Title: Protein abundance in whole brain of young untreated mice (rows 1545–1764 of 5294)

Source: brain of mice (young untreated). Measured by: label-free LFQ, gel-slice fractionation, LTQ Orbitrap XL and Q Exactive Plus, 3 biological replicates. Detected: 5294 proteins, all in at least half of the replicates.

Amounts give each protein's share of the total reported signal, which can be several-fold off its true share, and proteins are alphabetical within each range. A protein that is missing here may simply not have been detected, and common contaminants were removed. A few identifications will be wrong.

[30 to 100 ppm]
Abce1 (ATP-binding cassette sub-family E member 1); Acaa1a/Acaa1b (3-ketoacyl-CoA thiolase A, peroxisomal); Acadsb (Short/branched chain specific acyl-CoA dehydrogenase, mitochondrial); Acss1 (Acetyl-coenzyme A synthetase 2-like, mitochondrial); Actn1 (Alpha-actinin-1); Adissp (Adipose-secreted signaling protein); Adsl (Adenylosuccinate lyase); Adss1 (Adenylosuccinate synthetase isozyme 1); Adss2 (Adenylosuccinate synthetase isozyme 2); Aifm1 (Apoptosis-inducing factor 1, mitochondrial); Akap12 (A-kinase anchor protein 12); Alad (Delta-aminolevulinic acid dehydratase); Aldh3a2 (Aldehyde dehydrogenase family 3 member A2); Ankfy1 (Rabankyrin-5); Apoa2 (Apolipoprotein A-II); Aprt (Adenine phosphoribosyltransferase); Arcn1 (Coatomer subunit delta); Arfip2 (Arfaptin-2); Arhgap26 (Rho GTPase-activating protein 26); Arpp19 (cAMP-regulated phosphoprotein 19); Asns (Asparagine synthetase [glutamine-hydrolyzing]); Atp1b3 (Sodium/potassium-transporting ATPase subunit beta-3); Atp6ap1 (V-type proton ATPase subunit S1); Avl9 (Late secretory pathway protein AVL9 homolog); Bcas1 (Breast carcinoma-amplified sequence 1 homolog); Birc6 (Dual E2 ubiquitin-conjugating enzyme/E3 ubiquitin-protein ligase BIRC6); Bri3bp (BRI3-binding protein); Btf3l4 (Transcription factor BTF3 homolog 4).
C3 (Complement C3); Cacna2d2 (Voltage-dependent calcium channel subunit alpha-2/delta-2); Cacna2d3 (Voltage-dependent calcium channel subunit alpha-2/delta-3); Camsap1 (Calmodulin-regulated spectrin-associated protein 1); Cat (Catalase); Cc2d1a (Coiled-coil and C2 domain-containing protein 1A); Ccdc88a (Girdin); Cd200 (OX-2 membrane glycoprotein); Chmp4b (Charged multivesicular body protein 4b); Clint1 (Clathrin interactor 1); Clstn1 (Calsyntenin-1); Clvs1 (Clavesin-1); Cmas (N-acylneuraminate cytidylyltransferase); Cnr1 (Cannabinoid receptor 1); Coasy (Bifunctional coenzyme A synthase); Coq9 (Ubiquinone biosynthesis protein COQ9, mitochondrial); Crat (Carnitine O-acetyltransferase); Csnk2b (Casein kinase II subunit beta); Daam1 (Disheveled-associated activator of morphogenesis 1); Dab2ip (Disabled homolog 2-interacting protein); Dbt (Lipoamide acyltransferase component of branched-chain alpha-keto acid dehydrogenase complex, mitochondrial); Decr1 (2,4-dienoyl-CoA reductase [(3E)-enoyl-CoA-producing], mitochondrial); Dgkz (Diacylglycerol kinase zeta); Dhx15 (ATP-dependent RNA helicase DHX15); Dynll1 (Dynein light chain 1, cytoplasmic); Eif3d (Eukaryotic translation initiation factor 3 subunit D); Eif3f (Eukaryotic translation initiation factor 3 subunit F); Eif3k (Eukaryotic translation initiation factor 3 subunit K).
Eif4e (Eukaryotic translation initiation factor 4E); Elmo2 (Engulfment and cell motility protein 2); Elp1 (Elongator complex protein 1); Enah (Protein enabled homolog); Enpep (Glutamyl aminopeptidase); Epdr1 (Mammalian ependymin-related protein 1); Ephx1 (Epoxide hydrolase 1); Ephx2 (Bifunctional epoxide hydrolase 2); Erc2 (ERC protein 2); Esyt1 (Extended synaptotagmin-1); FAM120A (Constitutive coactivator of PPAR-gamma-like protein 1); Fam162a (Protein FAM162A); Fam171a2 (Protein FAM171A2); Farp1 (FERM, ARHGEF and pleckstrin domain-containing protein 1); Flnb (Filamin-B); Fn3krp (Ketosamine-3-kinase); Fubp1 (Far upstream element-binding protein 1); Gbe1 (1,4-alpha-glucan-branching enzyme); Gcc2 (GRIP and coiled-coil domain-containing protein 2); Gdap1 (Ganglioside-induced differentiation-associated protein 1); Glg1 (Golgi apparatus protein 1); Glrx3 (Glutaredoxin-3); Golga2 (Golgin subfamily A member 2); Gprc5b (G-protein coupled receptor family C group 5 member B); Gpx4 (Phospholipid hydroperoxide glutathione peroxidase GPX4); Gsr (Glutathione reductase, mitochondrial); Gtf2i (General transcription factor II-I); Hapln4 (Hyaluronan and proteoglycan link protein 4).
Hcfc1 (Host cell factor 1); Heatr5b (HEAT repeat-containing protein 5B); Hectd1 (E3 ubiquitin-protein ligase HECTD1); Hmgcl (Hydroxymethylglutaryl-CoA lyase, mitochondrial); Hnrnpd (Heterogeneous nuclear ribonucleoprotein D0); Hnrnph1 (Heterogeneous nuclear ribonucleoprotein H); Hnrnpll (Heterogeneous nuclear ribonucleoprotein L-like); Hpx (Hemopexin); Hspa12b (Heat shock 70 kDa protein 12B); Inf2 (Inverted formin-2); Iqgap1 (Ras GTPase-activating-like protein IQGAP1); Iqgap2 (Ras GTPase-activating-like protein IQGAP2); Katnb1 (Katanin p80 WD40 repeat-containing subunit B1); Kctd12 (BTB/POZ domain-containing protein KCTD12); Kctd16 (BTB/POZ domain-containing protein KCTD16); Kif3a (Kinesin-like protein KIF3A); Kif5a (Kinesin heavy chain isoform 5A); Lamtor1 (Ragulator complex protein LAMTOR1); Lnpep (Leucyl-cystinyl aminopeptidase); Lxn (Latexin); Magi1 (Membrane-associated guanylate kinase, WW and PDZ domain-containing protein 1); Manf (Mesencephalic astrocyte-derived neurotrophic factor); Maoa (Amine oxidase [flavin-containing] A); Maob (Amine oxidase [flavin-containing] B); Map6d1 (MAP6 domain-containing protein 1); Mapk10 (Mitogen-activated protein kinase 10); Mccc2 (Methylcrotonoyl-CoA carboxylase beta chain, mitochondrial); Mcts1 (Malignant T-cell-amplified sequence 1).
Mdp1 (Magnesium-dependent phosphatase 1); Mlf2 (Myeloid leukemia factor 2); Mpi (Mannose-6-phosphate isomerase); Mrpl12 (Large ribosomal subunit protein bL12m); Msn (Moesin); Mtmr1 (Phosphatidylinositol-3-phosphate phosphatase MTMR1); Nae1 (NEDD8-activating enzyme E1 regulatory subunit); Nampt (Nicotinamide phosphoribosyltransferase); Nap1l5 (Nucleosome assembly protein 1-like 5); Ndufb1 (NADH dehydrogenase [ubiquinone] 1 beta subcomplex subunit 1); Ndufb11 (NADH dehydrogenase [ubiquinone] 1 beta subcomplex subunit 11, mitochondrial); Ndufb5 (NADH dehydrogenase [ubiquinone] 1 beta subcomplex subunit 5, mitochondrial); Ndufb6 (NADH dehydrogenase [ubiquinone] 1 beta subcomplex subunit 6); Ndufs5 (NADH dehydrogenase [ubiquinone] iron-sulfur protein 5); Nectin1 (Nectin-1); Nfu1 (NFU1 iron-sulfur cluster scaffold homolog, mitochondrial); Nmral1 (NmrA-like family domain-containing protein 1); Nova2 (RNA-binding protein Nova-2); Nploc4 (Nuclear protein localization protein 4 homolog); Ocrl (Inositol polyphosphate 5-phosphatase OCRL); Pacsin2 (Protein kinase C and casein kinase substrate in neurons protein 2); Pdcd10 (Programmed cell death protein 10); Pdk3 ([Pyruvate dehydrogenase (acetyl-transferring)] kinase isozyme 3, mitochondrial); Pdxdc1 (Pyridoxal-dependent decarboxylase domain-containing protein 1); Pfdn6 (Prefoldin subunit 6); Pip4k2c (Phosphatidylinositol 5-phosphate 4-kinase type-2 gamma); Plcg1 (1-phosphatidylinositol 4,5-bisphosphate phosphodiesterase gamma-1); Plpp3 (Phospholipid phosphatase 3).
Plxnb2 (Plexin-B2); Pmm1 (Phosphomannomutase 1); Pnpo (Pyridoxine-5'-phosphate oxidase); Ppm1f (Protein phosphatase 1F); Ppp1r12a (Protein phosphatase 1 regulatory subunit 12A); Ppp1r13b (Apoptosis-stimulating of p53 protein 1); Prkcd (Protein kinase C delta type); Prrt3 (Proline-rich transmembrane protein 3); Psmd4 (26S proteasome non-ATPase regulatory subunit 4); Psmd9 (26S proteasome non-ATPase regulatory subunit 9); Psme1 (Proteasome activator complex subunit 1); Psph (Phosphoserine phosphatase); Ptgds (Prostaglandin-H2 D-isomerase); Ptges2 (Prostaglandin E synthase 2); Ptma (Prothymosin alpha); Ptpra (Receptor-type tyrosine-protein phosphatase alpha); Rab35 (Ras-related protein Rab-35); Rab8a (Ras-related protein Rab-8A); Rabl6 (Rab-like protein 6); Rangap1 (Ran GTPase-activating protein 1); Raph1 (Ras association (RalGDS/AF-6) and pleckstrin homology domains 1); Rbbp9 (Serine hydrolase RBBP9); Reep5 (Receptor expression-enhancing protein 5); Rgs6 (Regulator of G-protein signaling 6); Rin1 (Ras and Rab interactor 1); Rpl13a (Large ribosomal subunit protein uL13); Rpl19 (Large ribosomal subunit protein eL19); Rpl22 (Large ribosomal subunit protein eL22).
Rpl34 (Large ribosomal subunit protein eL34); Rprd1a (Regulation of nuclear pre-mRNA domain-containing protein 1A); Rps21 (Small ribosomal subunit protein eS21); Rps24 (Small ribosomal subunit protein eS24); Rps6 (Small ribosomal subunit protein eS6); Rptor (Regulatory-associated protein of mTOR); RTRAF (RNA transcription, translation and transport factor protein); Sdhc (Succinate dehydrogenase cytochrome b560 subunit, mitochondrial); Sdr39u1 (Epimerase family protein SDR39U1); Sec14l2 (SEC14-like protein 2); Sec24b (SEC24 homolog B, COPII coat complex component); Set (Protein SET); Slc7a14 (Solute carrier family 7 member 14); Smarcd1 (SWI/SNF-related matrix-associated actin-dependent regulator of chromatin subfamily D member 1); Smc1a (Structural maintenance of chromosomes protein 1A); Sort1 (Sortilin); Stim1 (Stromal interaction molecule 1); Sult4a1 (Sulfotransferase 4A1); Syne2 (Nesprin-2); Synj2 (Synaptojanin-2); Synrg (Synergin gamma); Syt7 (Synaptotagmin-7); Taok2 (Serine/threonine-protein kinase TAO2); Tardbp (TAR DNA-binding protein 43); Tbcd (Tubulin-specific chaperone D); Tfg (TFG protein); Timm44 (Mitochondrial import inner membrane translocase subunit TIM44); Timm9 (Mitochondrial import inner membrane translocase subunit Tim9).
Tiprl (TIP41-like protein); Tmem30a (Cell cycle control protein 50A); Tmx3 (Protein disulfide-isomerase TMX3); Tnik (Traf2 and NCK-interacting protein kinase); Tpp1 (Tripeptidyl-peptidase 1); Trappc6b (Trafficking protein particle complex subunit 6B); Trim46 (Tripartite motif-containing protein 46); Tsc2 (Tuberin); Tsc22d1 (TSC22 domain family protein 1); Tsnax (Translin-associated protein X); Tspan2 (Tetraspanin-2); Ttll12 (Tubulin--tyrosine ligase-like protein 12); Ttn (Titin); Twf2 (Twinfilin-2); Txndc17 (Thioredoxin domain-containing protein 17); Uba2 (SUMO-activating enzyme subunit 2); Ube2v2 (Ubiquitin-conjugating enzyme E2 variant 2); Ube3c (Ubiquitin-protein ligase E3C); Usp24 (Ubiquitin carboxyl-terminal hydrolase 24); Usp47 (Ubiquitin carboxyl-terminal hydrolase 47); Vdac3 (Non-selective voltage-gated ion channel VDAC3); Wbp2 (WW domain-binding protein 2); Wdr44 (WD repeat-containing protein 44); Zfyve1 (Zinc finger FYVE domain-containing protein 1).